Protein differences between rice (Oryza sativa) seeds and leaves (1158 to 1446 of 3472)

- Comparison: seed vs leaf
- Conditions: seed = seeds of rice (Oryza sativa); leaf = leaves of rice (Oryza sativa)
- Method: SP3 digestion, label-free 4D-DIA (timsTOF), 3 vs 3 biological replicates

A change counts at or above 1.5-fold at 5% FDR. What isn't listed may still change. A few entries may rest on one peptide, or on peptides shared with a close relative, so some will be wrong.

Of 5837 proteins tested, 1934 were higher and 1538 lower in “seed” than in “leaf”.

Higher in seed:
Os03g0729100 protein (Os03g0729100): 4.5×, 3/3 agree, q=3e-05; Probable aldehyde oxidase 1 (Os10g0138100): 4.5×, 3/3 agree, q=6e-06; Chorismate mutase (Os02g0180500): 4.5×, 3/3 agree, q=5e-06; Molybdenum cofactor sulfurase protein-like (Os09g0560700): 4.5×, 3/3 agree, q=1e-05; 40S ribosomal protein S6 (Os03g0390000): 4.5×, 3/3 agree, q=2e-07; glutathione transferase (Os02g0564000): 4.5×, 3/3 agree, q=4e-07; Os08g0440500 protein (Os08g0440500): 4.5×, 3/3 agree, q=2e-05; Nucleosome assembly protein 1;1 (NAP1;1): 4.5×, 3/3 agree, q=1e-07; Os03g0341100 protein (Os03g0341100): 4.5×, 3/3 agree, q=7e-08; Cysteine proteinase inhibitor (OsJ_01243): 4.5×, 3/3 agree, q=7e-07; Cytochrome b-c1 complex subunit 7 (Os03g0806900): 4.5×, 3/3 agree, q=2e-06.
DnaJ protein P58IPK homolog A (P58A): 4.5×, 3/3 agree, q=1e-06; Probable allantoate deiminase (AAH): 4.4×, 3/3 agree, q=3e-06; Derlin-1 (DER1): 4.4×, 3/3 agree, q=6e-06; MI domain-containing protein (OsJ_15338): 4.4×, 3/3 agree, q=3e-08; tyrosine--tRNA ligase (P0443G08.126): 4.4×, 3/3 agree, q=1e-07; Histone H3-like centromeric protein CENH3 (CENH3): 4.4×, 2/2 agree, q=0.002; tyrosine--tRNA ligase (OsJ_07374): 4.4×, 3/3 agree, q=3e-07; OSJNBa0069D17.1 protein (OSJNBa0069D17.1): 4.4×, 3/3 agree, q=5e-07; Os01g0800300 protein (Os01g0800300): 4.4×, 3/3 agree, q=2e-05; Glutamate/malate translocator (OJ1111_H02.2): 4.4×, 3/3 agree, q=2e-08; Os08g0152600 protein (OJ1349_D05.117): 4.4×, 3/3 agree, q=1e-05.
Os02g0226000 protein (Os02g0226000): 4.3×, 2/2 agree, q=0.0008; Os03g0139100 protein (Os03g0139100): 4.3×, 3/3 agree, q=4e-06; Ribosomal protein L24, putative (LOC_Os11g05370): 4.3×, 3/3 agree, q=1e-07; Phosphoglycerate kinase (Os06g0668200): 4.3×, 3/3 agree, q=3e-06; Protein DETOXIFICATION (OSJNBa0038K02.39): 4.3×, 3/3 agree, q=1e-05; Os06g0150400 protein (Os06g0150400): 4.3×, 3/3 agree, q=2e-06; Cytochrome (Os10g0518200): 4.3×, 3/3 agree, q=5e-06; Os01g0783500 protein (Os01g0783500): 4.3×, 3/3 agree, q=1e-06; Probable aquaporin PIP2-1 (PIP2-1): 4.3×, 3/3 agree, q=3e-07; Thioredoxin Y, chloroplastic (Os01g0963400): 4.3×, 3/3 agree, q=0.003; Uncharacterized protein (OsJ_14869): 4.3×, 3/3 agree, q=0.0002.
Cytochrome P450 71C4 (P0450B04.3-1): 4.3×, 3/3 agree, q=2e-05; Os06g0607100 protein (Os06g0607100): 4.3×, 3/3 agree, q=2e-05; Expressed protein (OSJNBb0021G19.8): 4.3×, 3/3 agree, q=3e-07; Co-chaperone protein p23 (Os03g0381300): 4.3×, 3/3 agree, q=4e-07; U6 snRNA-associated Sm-like protein LSm8 (LSM8): 4.3×, 3/3 agree, q=5e-06; Stearoyl-[acyl-carrier-protein] 9-desaturase 2, chloroplastic (SSI2): 4.2×, 3/3 agree, q=1e-07; 1-acylglycerol-3-phosphate O-acyltransferase (OsJ_34550): 4.2×, 3/3 agree, q=9e-07; Histone H3.2 (Os01g0866200): 4.2×, 3/3 agree, q=2e-08; Leucine-rich repeat/extensin 1 (Os01g0180000): 4.2×, 3/3 agree, q=4e-07; Chloroplast inner envelope protein, putative, expressed (LOC_Os10g35010): 4.2×, 3/3 agree, q=4e-07; UPF0496 protein 1 (Os03g0199100): 4.2×, 3/3 agree, q=1e-06.
Os07g0655400 protein (Os07g0655400): 4.2×, 3/3 agree, q=3e-05; Actin-depolymerizing factor 2 (ADF2): 4.2×, 3/3 agree, q=2e-07; OSJNBb0012E08.3 protein (OsJ_14660): 4.2×, 3/3 agree, q=4e-07; Small nuclear ribonucleoprotein E (Os02g0126700): 4.2×, 3/3 agree, q=8e-06; Os12g0582800 protein (Os12g0582800): 4.2×, 3/3 agree, q=7e-06; Zinc finger CCCH domain-containing protein 63 (Os11g0472000): 4.2×, 3/3 agree, q=1e-06; Zinc finger RING-H2-type domain-containing protein (OsJ_08095): 4.2×, 2/2 agree, q=4e-05; Uncharacterized protein (OsJ_09758): 4.2×, 3/3 agree, q=9e-05; Acyl carrier protein (Os08g0549300): 4.2×, 3/3 agree, q=0.0002; Os05g0179800 protein (Os05g0179800): 4.1×, 3/3 agree, q=5e-06; Neurofilament triplet M protein-like protein (P0039H02.109): 4.1×, 3/3 agree, q=3e-07.
Coated vesicle membrane protein-like (Os08g0532900): 4.1×, 3/3 agree, q=1e-06; DEAD-box ATP-dependent RNA helicase 37 (PL10A): 4.1×, 3/3 agree, q=2e-07; Uncharacterized protein (OsJ_11892): 4.1×, 3/3 agree, q=1e-06; Os01g0611000 protein (Os01g0611000): 4.1×, 3/3 agree, q=7e-08; Endoplasmic reticulum transmembrane protein (OsJ_10088): 4.1×, 3/3 agree, q=0.0004; Germin-like protein 3-3 (Os03g0693700): 4.1×, 3/3 agree, q=0.0005; 60S ribosomal protein L13 (Os06g0115500): 4.1×, 3/3 agree, q=2e-05; Lactoylglutathione lyase (GLYI-11): 4.1×, 3/3 agree, q=4e-08; Protein TIC110, chloroplastic (OsJ_31997): 4.1×, 3/3 agree, q=2e-08; Succinate dehydrogenase subunit 7, mitochondrial (SDH7): 4.1×, 3/3 agree, q=2e-06; Alpha 1,4-glycosyltransferase domain-containing protein (OJ1092_A07.115): 4.1×, 2/2 agree, q=0.0003.
ATP synthase subunit d, mitochondrial (Os08g0478200): 4.1×, 3/3 agree, q=4e-06; Glutaredoxin-C6 (GRXC6): 4.1×, 3/3 agree, q=2e-07; non-reducing end alpha-L-arabinofuranosidase (OsJ_32831): 4.1×, 3/3 agree, q=1e-06; Os06g0220000 protein (Os06g0220000): 4×, 3/3 agree, q=2e-07; Os03g0606200 protein (Os03g0606200): 4×, 3/3 agree, q=7e-07; Os07g0680000 protein (Os07g0680000): 4×, 3/3 agree, q=1e-06; UDP-N-acetylglucosamine--dolichyl-phosphate N-acetylglucosaminephosphotransferase (OsJ_25452): 4×, 3/3 agree, q=2e-06; Large ribosomal subunit protein eL28 (Os02g0821200): 4×, 3/3 agree, q=0.0003; Elicitor-responsive protein 3 (ERG3): 4×, 3/3 agree, q=1e-07; Os01g0589100 protein (Os01g0589100): 4×, 3/3 agree, q=7e-06; Histidine kinase/HSP90-like ATPase domain-containing protein (OsJ_29732): 4×, 3/3 agree, q=2e-07.
IAA-amino acid hydrolase ILR1-like 9 (ILL9): 4×, 3/3 agree, q=4e-06; Os10g0497900 protein (Os10g0497900): 4×, 3/3 agree, q=0.0001; Os09g0515800 protein (Os09g0515800): 4×, 3/3 agree, q=8e-05; Os06g0530200 protein (Os06g0530200): 4×, 2/2 agree, q=0.0009; Os05g0350600 protein (Os05g0350600): 4×, 3/3 agree, q=6e-07; Os06g0231300 protein (Os06g0231300): 4×, 3/3 agree, q=3e-06; Translocon-associated protein subunit alpha (Os06g0715500): 3.9×, 3/3 agree, q=7e-06; OSJNBb0038F03.9 protein (OSJNBb0038F03.9): 3.9×, 3/3 agree, q=0.001; Os04g0598200 protein (Os04g0598200): 3.9×, 3/3 agree, q=3e-08; 2-isopropylmalate synthase (Os12g0138900): 3.9×, 3/3 agree, q=0.002; S-acyltransferase (Os05g0436900): 3.9×, 3/3 agree, q=8e-05.
Os01g0598600 protein (Os01g0598600): 3.9×, 3/3 agree, q=6e-08; Cinnamoyl-CoA reductase (OJ1754_E06.1): 3.9×, 3/3 agree, q=3e-07; 40S ribosomal protein S26 (Os05g0477300): 3.9×, 3/3 agree, q=4e-08; Os08g0296900 protein (Os08g0296900): 3.9×, 3/3 agree, q=1e-05; ABC transporter B family member 26, chloroplastic (OsJ_04503): 3.9×, 3/3 agree, q=2e-06; Expansin-A10 (EXPA10): 3.9×, 3/3 agree, q=2e-06; MutT/nudix protein-like (P0538C01.23): 3.9×, 3/3 agree, q=2e-05; Uncharacterized protein (OJ1003_C06.101): 3.9×, 3/3 agree, q=0.001; BAG domain containing protein (OJ1323_A06.20): 3.9×, 3/3 agree, q=3e-05; 14-3-3-like protein GF14-A (GF14A): 3.9×, 3/3 agree, q=3e-07; Glutaredoxin-C8 (GRXC8): 3.9×, 3/3 agree, q=7e-06.
60S ribosomal protein L24 (Os01g0815800): 3.9×, 3/3 agree, q=5e-07; Os03g0290900 protein (Os03g0290900): 3.8×, 3/3 agree, q=2e-05; Annexin (Os02g0753800): 3.8×, 3/3 agree, q=5e-08; Os05g0171200 protein (Os05g0171200): 3.8×, 3/3 agree, q=2e-05; RRM domain-containing protein (OsJ_34549): 3.8×, 3/3 agree, q=1e-06; alanine transaminase (Os07g0617800): 3.8×, 3/3 agree, q=2e-05; Uncharacterized protein (OsJ_34675): 3.8×, 3/3 agree, q=1e-05; Os04g0430200 protein (Os04g0430200): 3.8×, 3/3 agree, q=1e-05; Small nuclear ribonucleoprotein E (Os08g0151400): 3.8×, 3/3 agree, q=0.0004; 60S ribosomal protein (OJ1567_G09.119): 3.8×, 3/3 agree, q=1e-07; Os09g0109500 protein (Os09g0109500): 3.8×, 3/3 agree, q=5e-06.
Calcium-transporting ATPase (OsJ_09824): 3.8×, 3/3 agree, q=5e-06; Uncharacterized protein (OsJ_23641): 3.8×, 3/3 agree, q=4e-06; Os01g0941800 protein (P0432C03.25-1): 3.8×, 3/3 agree, q=1e-05; Os11g0528300 protein (Os11g0528300): 3.8×, 3/3 agree, q=0.0002; Os01g0664200 protein (Os01g0664200): 3.8×, 3/3 agree, q=2e-06; Uncharacterized protein (OsJ_35326): 3.8×, 3/3 agree, q=7e-06; Tubulin alpha chain (LOC_Os03g51600): 3.8×, 3/3 agree, q=9e-06; Salt stress root protein RS1 (Os01g0233000): 3.8×, 3/3 agree, q=1e-05; 60S ribosomal protein L18a (Os05g0565000): 3.7×, 3/3 agree, q=2e-07; Dynein light chain (Os01g0256400): 3.7×, 3/3 agree, q=0.001; NHL repeat-containing protein (Os02g0730400): 3.7×, 3/3 agree, q=0.002.
HVA22-like protein (Os02g0747500): 3.7×, 3/3 agree, q=0.0001; Reticulon-like protein (OsJ_00954): 3.7×, 3/3 agree, q=4e-07; Uncharacterized protein (OsJ_10711): 3.7×, 3/3 agree, q=3e-05; Os03g0269000 protein (Os03g0269000): 3.7×, 3/3 agree, q=3e-05; Root uracil permease 1 (rup1): 3.7×, 3/3 agree, q=2e-06; ABC transporter G family member 51 (ABCG51): 3.7×, 3/3 agree, q=0.0001; Os10g0574800 protein (Os10g0574800): 3.7×, 3/3 agree, q=4e-07; Os02g0644100 protein (Os02g0644100): 3.7×, 3/3 agree, q=5e-08; Ribosomal protein L19 (Os03g0337800): 3.7×, 3/3 agree, q=3e-08; Os02g0596500 protein (Os02g0596500): 3.7×, 3/3 agree, q=6e-06; cDNA clone:J023095I15, full insert sequence (OsJ_01574): 3.7×, 3/3 agree, q=4e-06.
Os09g0539800 protein (Os09g0539800): 3.7×, 3/3 agree, q=2e-05; Copine I-like protein (Os08g0135400): 3.7×, 3/3 agree, q=0.001; Os07g0530300 protein (P0681F05.114): 3.7×, 3/3 agree, q=0.007; Protein kinase domain-containing protein (OsJ_02684): 3.7×, 3/3 agree, q=1e-06; GTP-binding protein(RAB11G) (OJ1191_A10.113): 3.7×, 3/3 agree, q=5e-07; Receptor homology region, transmembrane domain- and RING domain-containing protein 1 (Os03g0167500): 3.7×, 3/3 agree, q=0.0004; Os03g0679700 protein (Os03g0679700): 3.6×, 3/3 agree, q=1e-05; Glyceraldehyde-3-phosphate dehydrogenase 3, cytosolic (GAPC3): 3.6×, 3/3 agree, q=4e-08; 40S ribosomal protein S4 (Os01g0358400): 3.6×, 3/3 agree, q=9e-07; Os11g0102600 protein (Os11g0102600): 3.6×, 3/3 agree, q=0.0008; Succinate dehydrogenase subunit 4, mitochondrial (SDH4): 3.6×, 3/3 agree, q=3e-05.
Os01g0179300 protein (Os01g0179300): 3.6×, 3/3 agree, q=2e-07; Probable U6 snRNA-associated Sm-like protein LSm4 (Os01g0256900): 3.6×, 3/3 agree, q=0.007.

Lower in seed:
RCK N-terminal domain-containing protein (OsJ_16670): 3.5×, 3/3 agree, q=3e-07; FAD/NAD(P)-binding domain-containing protein (OsJ_05390): 3.5×, 3/3 agree, q=5e-06; glucose-6-phosphate 1-epimerase (OsJ_28892): 3.5×, 3/3 agree, q=1e-05; Os03g0791800 protein (OSJNBb0060J21.28): 3.5×, 3/3 agree, q=1e-05; Isocitrate dehydrogenase (Os01g0276100): 3.5×, 3/3 agree, q=8e-08; glutathione transferase (Os09g0467200): 3.5×, 3/3 agree, q=2e-07; Os03g0307400 protein (Os03g0307400): 3.5×, 3/3 agree, q=1e-07; GAE domain-containing protein (OsJ_08775): 3.5×, 3/3 agree, q=9e-06; Cytochrome P450 (Os02g0185200): 3.5×, 3/3 agree, q=3e-06; Peroxidase (Os04g0688300): 3.5×, 3/3 agree, q=0.0002; Glycosyltransferase 61 catalytic domain-containing protein (OsJ_05289): 3.5×, 3/3 agree, q=0.0003; Gnk2-homologous domain-containing protein (OsJ_10340): 3.5×, 3/3 agree, q=0.0004; Glutamyl-tRNA(Gln) amidotransferase subunit A, chloroplastic/mitochondrial (GATA): 3.4×, 3/3 agree, q=0.007; CAA303718.1 protein (LOC_Os11g06440): 3.4×, 3/3 agree, q=5e-05; Protein kinase domain-containing protein (OSJNBb0029I19.9): 3.4×, 3/3 agree, q=0.002; Aminotransferase (Os05g0475400): 3.4×, 3/3 agree, q=0.003; Ferredoxin--NADP reductase, embryo isozyme, chloroplastic (Os07g0147900): 3.4×, 3/3 agree, q=5e-05; Os03g0823200 protein (Os03g0823200): 3.4×, 2/2 agree, q=9e-05; Os04g0449900 protein (Os04g0449900): 3.4×, 2/2 agree, q=0.0001.
methionine--tRNA ligase (Os10g0400100): 3.4×, 3/3 agree, q=7e-07; Os07g0556300 protein (Os07g0556300): 3.4×, 3/3 agree, q=0.003; Polyprotein of EF-Ts, chloroplastic (PETs): 3.4×, 3/3 agree, q=2e-05; Os01g0144100 protein (Os01g0144100): 3.4×, 3/3 agree, q=1e-05; Kinesin light chain (Os02g0708400): 3.4×, 2/2 agree, q=4e-05; Os01g0943800 protein (Os01g0943800): 3.4×, 3/3 agree, q=0.0009; Os03g0399800 protein (Os03g0399800): 3.4×, 3/3 agree, q=8e-07; Esterase (OJ1003_C06.121): 3.4×, 2/2 agree, q=0.003; MDR-like ABC transporter (mdr8): 3.4×, 3/3 agree, q=9e-05; Allene oxide cyclase, chloroplastic (AOC): 3.4×, 3/3 agree, q=2e-06; Os12g0468600 protein (Os12g0468600): 3.4×, 3/3 agree, q=9e-06; Phospholipase D (Os09g0543100): 3.3×, 3/3 agree, q=5e-06; Thioredoxin reductase NTRA (Os06g0327300): 3.3×, 3/3 agree, q=2e-05; ACT domain-containing protein ACR (Os12g0152700): 3.3×, 3/3 agree, q=1e-06; Purple acid phosphatase (Os06g0643900): 3.3×, 3/3 agree, q=2e-05; Nodulation receptor kinase-like protein (Os09g0123300): 3.3×, 3/3 agree, q=8e-05; Os03g0836200 protein (Os03g0836200): 3.3×, 3/3 agree, q=2e-06; ATP-citrate synthase alpha chain protein 3 (ACLA-3): 3.3×, 3/3 agree, q=5e-07; BEACH domain-containing protein B (OsJ_05488): 3.3×, 3/3 agree, q=0.0007.
Os07g0632800 protein (Os07g0632800): 3.3×, 3/3 agree, q=6e-05; NADH:ubiquinone reductase (non-electrogenic) (OsJ_26003): 3.3×, 3/3 agree, q=6e-07; 2-C-methyl-D-erythritol 4-phosphate cytidylyltransferase, chloroplastic (ISPD): 3.3×, 3/3 agree, q=0.01; ABC transporter (Os09g0472100): 3.3×, 2/2 agree, q=5e-05; Pyruvate dehydrogenase E1 component subunit beta-1, mitochondrial (Os08g0536000): 3.3×, 3/3 agree, q=3e-07; Endo-1,3-beta-glucanase (Os01g0944700): 3.3×, 3/3 agree, q=1e-07; Diacylglycerol kinase (Os08g0178700): 3.3×, 3/3 agree, q=0.0004; Uroporphyrinogen decarboxylase 2, chloroplastic (Os03g0337600): 3.2×, 3/3 agree, q=8e-06; Elongation factor G, mitochondrial (OSJNBa0091D06.15): 3.2×, 3/3 agree, q=4e-05; Protein TPR3 (TPR3): 3.2×, 3/3 agree, q=8e-07; Peptidase A1 domain-containing protein (OsJ_25435): 3.2×, 3/3 agree, q=9e-07; Choline monooxygenase, chloroplastic (Os06g0698785): 3.2×, 2/2 agree, q=0.0004; Acylamino-acid-releasing enzyme 1 (Os10g0415600): 3.2×, 3/3 agree, q=2e-06; SelT-like protein (OsJ_18854): 3.2×, 3/3 agree, q=7e-05; C2 domain-containing protein (Os08g0562600): 3.2×, 3/3 agree, q=2e-05; Os07g0638100 protein (OJ1340_C08.105): 3.2×, 3/3 agree, q=9e-08; Ribulose-phosphate 3-epimerase, chloroplastic (RPE): 3.2×, 3/3 agree, q=9e-08; Probable adenylate kinase 5, chloroplastic (Os08g0288200): 3.2×, 2/2 agree, q=0.0001; DEAD-box ATP-dependent RNA helicase 40 (Os01g0549400): 3.2×, 3/3 agree, q=1e-05.
OSJNba0093F12.3 protein (Os04g0595100): 3.2×, 2/2 agree, q=0.002; Os02g0582400 protein (Os02g0582400): 3.2×, 2/2 agree, q=0.002; Clathrin (Os05g0543100): 3.2×, 2/2 agree, q=0.0007; Os07g0600700 protein (Os07g0600700): 3.2×, 3/3 agree, q=0.0002; Uncharacterized protein (OsJ_19271): 3.2×, 2/2 agree, q=0.001; ATP-citrate synthase beta chain protein 1 (ACLB-1): 3.2×, 3/3 agree, q=6e-08; AAA-type ATPase (Os03g0802500): 3.2×, 3/3 agree, q=0.0006; GTP-binding protein (OSJNBa0032G11.3): 3.2×, 3/3 agree, q=2e-05; Erwinia chrysanthemi IndA protein homolog-like (OJ1134_H03.5-2): 3.2×, 3/3 agree, q=3e-05; beta-glucosidase (OSJNBa0069E14.7): 3.2×, 3/3 agree, q=8e-08; OSJNBb0034I13.9 protein (Os04g0636900): 3.1×, 3/3 agree, q=3e-05; Os03g0275500 protein (Os03g0275500): 3.1×, 3/3 agree, q=7e-07; Os03g0175600 protein (Os03g0175600): 3.1×, 3/3 agree, q=2e-07; Galactinol--sucrose galactosyltransferase (RFS): 3.1×, 3/3 agree, q=2e-05; Soluble starch synthase 2-2, chloroplastic/amyloplastic (SSII-2): 3.1×, 3/3 agree, q=6e-05; Os09g0512800 protein (Os09g0512800): 3.1×, 3/3 agree, q=2e-06; N-acetyl-D-glucosamine kinase (Os09g0133700): 3.1×, 3/3 agree, q=0.002; Os03g0845000 protein (OSJNBa0032G11.22): 3.1×, 3/3 agree, q=1e-05; [RNA-polymerase]-subunit kinase (OsJ_25501): 3.1×, 2/2 agree, q=0.007.
OSJNBa0011L07.8 protein (OsJ_15623): 3.1×, 3/3 agree, q=0.002; Probable pyridoxal 5'-phosphate synthase subunit PDX1.1 (PDX11): 3.1×, 3/3 agree, q=8e-07; Os01g0615300 protein (Os01g0615300): 3.1×, 3/3 agree, q=3e-07; Small ribosomal subunit protein RACK1y (RACK1B): 3.1×, 3/3 agree, q=7e-06; Os03g0695500 protein (Os03g0695500): 3.1×, 2/2 agree, q=0.007; 3-hydroxyisobutyryl-CoA hydrolase (P0502H06.44-1): 3.1×, 3/3 agree, q=0.0002; Urease accessory protein G (UREG): 3.1×, 3/3 agree, q=1e-06; Os08g0266300 protein (Os08g0266300): 3.1×, 3/3 agree, q=2e-05; Uncharacterized protein (OsJ_15823): 3.1×, 2/2 agree, q=0.007; Sulfite oxidase (OsJ_35979): 3.1×, 3/3 agree, q=0.001; YTH domain-containing family protein (Os03g0158500): 3.1×, 3/3 agree, q=6e-06; Hexokinase-5 (HXK5): 3.1×, 3/3 agree, q=8e-07; Uncharacterized protein (OsJ_27321): 3.1×, 3/3 agree, q=0.003; Anthranilate synthase beta subunit 2, chloroplastic (ASB2): 3.1×, 3/3 agree, q=3e-05; 6-phosphogluconate dehydrogenase, decarboxylating 1 (G6PGH1): 3×, 3/3 agree, q=1e-07; DUF4042 domain-containing protein (OsJ_26064): 3×, 2/2 agree, q=0.004; Os09g0132600 protein (Os09g0132600): 3×, 3/3 agree, q=1e-05; formate--tetrahydrofolate ligase (OJ1596_C06.3): 3×, 3/3 agree, q=8e-07; glycerophosphodiester phosphodiesterase (Os08g0503200): 3×, 3/3 agree, q=6e-07.
Os11g0673200 protein (Os11g0673200): 3×, 3/3 agree, q=5e-05; Elongation factor 2 (Os02g0519900): 3×, 3/3 agree, q=7e-06; RRM domain-containing protein (OsJ_31773): 3×, 3/3 agree, q=2e-05; Phospholipid scramblase (Os04g0599400): 3×, 2/2 agree, q=0.0003; Os01g0516600 protein (Os01g0516600): 3×, 3/3 agree, q=0.0001; Glycosyltransferase (Os02g0755900): 3×, 3/3 agree, q=0.002; Cytochrome P450 (OJ1349_D05.113): 3×, 3/3 agree, q=0.01; Ethylene-responsive protein (Os02g0760500): 3×, 3/3 agree, q=0.0007; TOG domain-containing protein (OsJ_07538): 3×, 3/3 agree, q=0.0007; Os12g0169400 protein (Os12g0169400): 3×, 3/3 agree, q=0.003; cysteine desulfurase (OsJ_35790): 3×, 3/3 agree, q=0.002; Os12g0177500 protein (Os12g0177500): 3×, 3/3 agree, q=5e-05; Beta-glucosidase 30 (BGLU30): 3×, 3/3 agree, q=0.0009; NADH dehydrogenase [ubiquinone] iron-sulfur protein 4, mitochondrial (Os07g0585800): 3×, 3/3 agree, q=8e-06; phenylalanine--tRNA ligase (Os12g0533700): 3×, 2/2 agree, q=0.0005; Os01g0375000 protein (Os01g0375000): 3×, 2/2 agree, q=0.01; Probable histone acetyltransferase HAC-like 1 (Os02g0137500): 3×, 2/2 agree, q=0.0003; AMP-dependent synthetase/ligase domain-containing protein (OsJ_03535): 3×, 3/3 agree, q=0.0009; Malic enzyme (Os05g0186300): 3×, 3/3 agree, q=2e-06.
Os01g0591000 protein (Os01g0591000): 3×, 3/3 agree, q=1e-06; Os09g0491788 protein (Os09g0491788): 3×, 3/3 agree, q=0.001; Os11g0250000 protein (Os11g0250000): 3×, 3/3 agree, q=7e-06; COBRA-like protein 3 (BC1L4): 3×, 3/3 agree, q=0.0002; ATP synthase mitochondrial F1 complex assembly factor2 (OJ1003_C06.132): 2.9×, 2/2 agree, q=0.0004; DNA-directed RNA polymerase subunit (OsJ_05410): 2.9×, 3/3 agree, q=0.002; Nicotianamine aminotransferase A (Os02g0302700): 2.9×, 3/3 agree, q=0.002; phosphopyruvate hydratase (OsJ_20044): 2.9×, 3/3 agree, q=2e-05; Peroxiredoxin Q, chloroplastic (Os06g0196300): 2.9×, 3/3 agree, q=1e-06; Os05g0387200 protein (Os05g0387200): 2.9×, 3/3 agree, q=4e-06; Os01g0259600 protein (Os01g0259600): 2.9×, 3/3 agree, q=0.0002; Mitogen-activated protein kinase 5 (MPK5): 2.9×, 3/3 agree, q=3e-05; Expansin-B8 (EXPB8): 2.9×, 2/2 agree, q=0.0001; Carboxypeptidase (Os07g0479300): 2.9×, 3/3 agree, q=6e-06; NADH-cytochrome b5 reductase (Os01g0174300): 2.9×, 3/3 agree, q=5e-06; Extra-large G-protein (Os06g0111400): 2.9×, 3/3 agree, q=0.004; Cytochrome c oxidase subunit 2 (COX2): 2.9×, 3/3 agree, q=2e-05; Transcription elongation factor SPT5 (OsJ_20538): 2.9×, 3/3 agree, q=8e-05; Aspartic proteinase (Os01g0290000): 2.9×, 3/3 agree, q=6e-06.
Os08g0299200 protein (Os08g0299200): 2.9×, 3/3 agree, q=0.0002; Os01g0682500 protein (Os01g0682500): 2.9×, 3/3 agree, q=0.002; C2 domain-containing protein (OsJ_20645): 2.9×, 3/3 agree, q=4e-07; OSJNBa0072D21.10 protein (Os04g0382300): 2.9×, 3/3 agree, q=6e-07; Elongation factor Tu (OJ1126_D09.31-1): 2.9×, 3/3 agree, q=5e-07; 4-coumarate--CoA ligase (OsJ_35359): 2.9×, 3/3 agree, q=0.002; Ribonucleoside-diphosphate reductase (Os06g0168600): 2.9×, 3/3 agree, q=6e-06; Glycine-rich RNA-binding protein-like (Os07g0187300): 2.9×, 3/3 agree, q=0.0003; Thiamine pyrophosphokinase 1 (TPK1): 2.9×, 3/3 agree, q=0.01; Rubisco accumulation factor 1, chloroplastic (RAF1): 2.9×, 2/2 agree, q=5e-05; Trans-cinnamate 4-monooxygenase (C4HL): 2.9×, 3/3 agree, q=9e-08.